Tc00.1047053509551.70 – CS domain-containing protein in Trypanosoma cruzi

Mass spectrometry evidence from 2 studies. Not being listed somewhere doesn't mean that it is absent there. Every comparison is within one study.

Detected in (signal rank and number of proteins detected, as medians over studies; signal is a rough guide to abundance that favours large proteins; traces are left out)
- amastigotes; #54 of 4700 (1 study)
- epimastigotes; #74 of 7500 (1 study)
- trypomastigotes; #79 of 3400 (1 study)
- cultured cells; #180 of 1900 (1 study)
- cultured cells; #340 of 1900 (1 study)